Title: 3'(2'),5'-bisphosphate nucleotidase (APZ42_022449) in Daphnia magna

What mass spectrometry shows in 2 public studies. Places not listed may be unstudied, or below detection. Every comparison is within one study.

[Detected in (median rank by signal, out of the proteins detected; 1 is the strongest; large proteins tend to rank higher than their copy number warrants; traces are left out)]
- gut | #330 of 5000 (1 study)
- whole body | #500 of 4400 (1 study)
- whole organism | #920 of 2300 (1 study)